**Cricetulus griseus I79_025636 – UDP-glucose 6-dehydrogenase**

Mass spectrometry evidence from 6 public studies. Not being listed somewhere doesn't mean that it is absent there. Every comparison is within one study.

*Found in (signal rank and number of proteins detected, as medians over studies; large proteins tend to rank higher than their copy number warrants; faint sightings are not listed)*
- CHO-K1 cells | no. 180 of 4400 (3 studies, 160 to 520)
- CHO-K1GS cells | no. 670 of 4700 (1 study)
- V79 cells | no. 1300 of 2200 (1 study)

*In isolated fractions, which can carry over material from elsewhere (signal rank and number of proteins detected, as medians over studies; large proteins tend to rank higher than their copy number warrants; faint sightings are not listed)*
- CHO cells, subcellular fractions pooled | no. 370 of 4600 (1 study)
- CHO cells, culture medium | no. 290 of 1400 (1 study)